== PP_0544 (Arginine/agmatine antiporter) in Pseudomonas putida ==

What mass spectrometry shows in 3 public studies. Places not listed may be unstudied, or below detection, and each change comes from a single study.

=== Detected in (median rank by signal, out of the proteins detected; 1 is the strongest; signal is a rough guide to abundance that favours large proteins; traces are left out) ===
- cultured cells  rank 1400 of 2100 (3 studies, 1100 to 1500)

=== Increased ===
- Pseudomonas putida KT2440 CRISPRi strains engineered for isoprenol production | CRISPRi PP_0368+PP_0437 vs control strain | 2.6x (n=3)
- Pseudomonas putida KT2440 CRISPRi strains engineered for isoprenol production | CRISPRi PP_0368+PP_0751+PP_0812+PP_0815 vs control strain | 2.5x (n=3)
- Pseudomonas putida KT2440 CRISPRi strains engineered for isoprenol production | CRISPRi PP_0368+PP_0751+PP_0812 vs control strain | 2x (n=3)
- Pseudomonas putida KT2440 CRISPRi strains engineered for isoprenol production | CRISPRi PP_0368+PP_0751+PP_4189 vs control strain | 2.9x (n=3); this study has 12 more such comparisons
- Pseudomonas putida KT2440 engineered strains for isoprenol production | CRISPRi array targeting PP_0368, PP_0528, PP_0751, PP_0815 vs control strain | 4.5x (n=3)

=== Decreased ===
- Pseudomonas putida KT2440 cells | 0.5 uM PQQ vs DMSO, start-phase culture | 1.6x (n=4)
- Pseudomonas putida KT2440 cells | 50 uM PQQ vs DMSO, start-phase culture | 2.2x (n=4)